# mrp-7 (Multidrug resistance protein mrp-7), Caenorhabditis elegans

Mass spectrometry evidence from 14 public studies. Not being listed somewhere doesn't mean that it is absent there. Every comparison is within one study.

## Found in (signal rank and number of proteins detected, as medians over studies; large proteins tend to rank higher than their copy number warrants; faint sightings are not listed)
* whole animal | no. 1900 of 5500 (2 studies, 1800 to 2000)
* intestine | no. 1200 of 1800 (1 study)
* young adult | no. 2400 of 5200 (2 studies, 2200 to 2500)
* whole organism | no. 2700 of 4500 (3 studies, 1900 to 3600)
* whole body | no. 3500 of 5200 (5 studies, 2000 to 3700)
* L4 larva | no. 3800 of 6000 (1 study)

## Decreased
* day 6 vs day 0, wild type — insoluble protein aggregates from Caenorhabditis elegans — 1.9× (n=3)